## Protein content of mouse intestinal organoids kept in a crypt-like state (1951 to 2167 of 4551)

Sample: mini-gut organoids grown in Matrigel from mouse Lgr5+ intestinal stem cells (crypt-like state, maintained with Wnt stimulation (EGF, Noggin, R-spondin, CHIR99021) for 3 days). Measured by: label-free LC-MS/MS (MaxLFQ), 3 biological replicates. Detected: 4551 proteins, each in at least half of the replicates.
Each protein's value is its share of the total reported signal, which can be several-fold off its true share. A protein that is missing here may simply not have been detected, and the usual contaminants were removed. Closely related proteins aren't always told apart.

Gene,Protein id,Amount (ppm)
Itga3,Q62470,44
Sec24a,Q3U2P1,44
Dlg1,Q811D0,44
Ndufaf2,Q59J78,44
Mrpl44,Q9CY73,44
Ostf1,Q62422,44
Gsdmd,Q9D8T2,43
Sdf2l1,Q9ESP1,43
Atp6v0d1,P51863,43
Cox7c,P17665,43
Nptn,P97300,43
Pdk1,Q8BFP9,43
Ppp6r3,Q922D4,43
Dnajc5,P60904,43
Diaph1,O08808,43
Rad21,Q61550,43
Alg5,Q9DB25,43
Ubr5,Q80TP3,43
Nup37,Q9CWU9,43
Agmat,A2AS89,43
Pigk,Q9CXY9,43
Atox1,O08997,42
Npc2,Q9Z0J0,42
Ermp1,Q3UVK0,42
Mob1b/Mob1a,Q8BPB0,42
Bud23,Q9CY21,42
Rfc1,P35601,42
Cul4b,A2A432,42
Mrpl20,Q9CQL4,42
Map2k2,Q63932,42
Arl1,P61211,42
Adam10,O35598,42
Capg,P24452,42
Acot7,Q91V12,42
Trmt10c,Q3UFY8,42
Cops5,O35864,42
Kif2a,P28740,42
Lactb2,Q99KR3,42
Mrpl27,Q99N92,42
Kifc1,Q9QWT9,42
Mfge8,P21956,42
Elac2,Q80Y81,42
Thumpd1,Q99J36,42
Gstt2,Q61133,42
Mphosph10,Q810V0,42
Gna13,P27601,42
Vps26a,P40336,42
Cbr4,Q91VT4,42
Rras,P10833,41
Spcs1,Q9D958,41
Klc4,Q9DBS5,41
Seh1l,Q8R2U0,41
Nt5c2,Q3V1L4,41
Hook1,Q8BIL5,41
Cpne1,Q8C166,41
Cers2,Q924Z4,41
Bcl2l14,Q9CPT0,41
Mtx2,O88441,41
Naga,Q9QWR8,41
Slc1a4,O35874,41
Acot13,Q9CQR4,41
Nif3l1,Q9EQ80,41
Gfm2,Q8R2Q4,41
Wbp11,Q923D5,41
Rnf20,Q5DTM8,41
Mtpap,Q9D0D3,41
Ints3,Q7TPD0,41
Exosc6,Q8BTW3,41
Znf22,Q9ERU3,41
Dtymk,P97930,41
Pum1,Q80U78,40
Cstf1,Q99LC2,40
Myg1,Q9JK81,40
Carmil1,Q6EDY6,40
Ppp6c,Q9CQR6,40
As3mt,Q91WU5,40
Ppl,Q9R269,40
Aup1,P70295,40
Usp47,Q8BY87,40
Cd151,O35566,40
Maob,Q8BW75,40
Tspo,P50637,40
Cask,O70589,40
Thoc2,B1AZI6,40
Crk,Q64010,40
Ndufs5,Q99LY9,40
Ncoa5,Q91W39,40
Pon3,Q62087,40
Ufm1,P61961,40
Rpl7l1,Q9D8M4,39
F11r,O88792,39
Slc39a7,Q31125,39
Prkaca,P05132,39
Sacs,Q9JLC8,39
Nipsnap3b,Q9CQE1,39
Lclat1,Q3UN02,39
Nudt2,P56380,39
Tial1,P70318,39
Gtf2f1,Q3THK3,39
Rrs1,Q9CYH6,39
Msmo1,Q9CRA4,39
Hccs,P53702,39
Cdx2,P43241,39
Mad2l1,Q9Z1B5,39
Srp14,P16254,39
Gstt1,Q64471,39
Lypla2,Q9WTL7,39
Pno1,Q9CPS7,39
Slc7a5,Q9Z127,39
Bak1,O08734,39
Tmx2,Q9D710,39
Cmtr1,Q9DBC3,39
Lars2,Q8VDC0,39
Usp15,Q8R5H1,39
Rab27b,Q99P58,39
Ptpa,P58389,39
Nucb2,P81117,39
Mrps6,P58064,39
Cd81,P35762,38
Xpot,Q9CRT8,38
Crot,Q9DC50,38
Endod1,Q8C522,38
Rfc2,Q9WUK4,38
Trip13,Q3UA06,38
Fyco1,Q8VDC1,38
Dpf2,Q61103,38
Cops7b,Q8BV13,38
Acsm3,Q3UNX5,38
Hip1r,Q9JKY5,38
Cda,P56389,38
Tor1aip1,Q921T2,38
Cpsf1,Q9EPU4,38
Abi1,Q8CBW3,38
Nvl,Q9DBY8,38
Wdr77,Q99J09,38
Ethe1,Q9DCM0,38
Hk1,P17710,38
Cops6,O88545,37
Tmlhe,Q91ZE0,37
Sf3b4,Q8QZY9,37
Nop10,Q9CQS2,37
Pmvk,Q9D1G2,37
Nae1,Q8VBW6,37
Htatip2,Q9Z2G9,37
Marchf5,Q3KNM2,37
Ctbp1,O88712,37
Txndc17,Q9CQM5,37
Nedd4l,Q8CFI0,37
Tpp1,O89023,37
Bcas2,Q9D287,37
Lmf2,Q8C3X8,37
Sqle,P52019,37
Rcl1,Q9JJT0,37
Ctcf,Q61164,37
Tma7,Q8K003,37
Drg2,Q9QXB9,37
Sdcbp,O08992,37
Adi1,Q99JT9,37
Map2k3,O09110,37
Uba3,Q8C878,37
Reep6,Q9JM62,37
Mtnd1,P03888,37
Prrc2a,Q7TSC1,37
Trmt112,Q9DCG9,37
Naa10/Naa11,Q9QY36,36
Tsg101,Q61187,36
Naa25,Q8BWZ3,36
Clpb,Q60649,36
Abhd11,Q8K4F5,36
Ash2l,Q91X20,36
Lsm8,Q6ZWM4,36
Arpp19,P56212,36
Ephb2,P54763,36
Fblim1,Q71FD7,36
Copg2,Q9QXK3,36
Ppp2r1b,Q7TNP2,36
Csnk2a2,O54833,36
Ppan,Q91YU8,36
Denr,Q9CQJ6,36
Arl6ip5,Q8R5J9,36
Fam98b,Q80VD1,36
Srsf9,Q9D0B0,36
Ptpn23,Q6PB44,36
Prkaa1,Q5EG47,36
Mfap1b/Mfap1a,C0HKD9,36
Birc6,O88738,36
Cwc22,Q8C5N3,36
Ddx56,Q9D0R4,36
Arhgef16,Q3U5C8,36
Nup88,Q8CEC0,36
Polr2c,P97760,36
Cebpz,P53569,36
Vbp1,P61759,36
Svil,Q8K4L3,36
Dars2,Q8BIP0,36
Palld,Q9ET54,35
Elp2,Q91WG4,35
Timm23,Q9WTQ8,35
Naxe,Q8K4Z3,35
Psph,Q99LS3,35
Mrpl17,Q9D8P4,35
Tex10,Q3URQ0,35
Ube3a,O08759,35
Fundc2,Q9D6K8,35
Chmp1a,Q921W0,35
Bphl,Q8R164,35
Wapl,Q65Z40,35
Fabp2,P55050,35
Msra,Q9D6Y7,35
Prkcd,P28867,35
Farp1,F8VPU2,35
Hibch,Q8QZS1,35
Emc7,Q9EP72,35
Gatad2b,Q8VHR5,35
Rbm10,Q99KG3,35
Ush1c,Q9ES64,35
Acadsb,Q9DBL1,35